## Cytochrome c oxidase assembly protein COX16 homolog, mitochondrial (cox-16), Caenorhabditis elegans

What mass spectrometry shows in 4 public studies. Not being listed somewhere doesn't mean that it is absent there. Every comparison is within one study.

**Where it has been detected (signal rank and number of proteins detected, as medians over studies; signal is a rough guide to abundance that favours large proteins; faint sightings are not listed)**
  young adult	#3700 of 5400 (1 study)
  whole animal	#3900 of 6000 (1 study)
  L4 larva	#4100 of 6000 (1 study)

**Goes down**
  whole L1 larvae of Caenorhabditis elegans (wild type N2); UV-B (60 mJ/cm2, 6 h) vs mock treatment: 6.9× (n=5)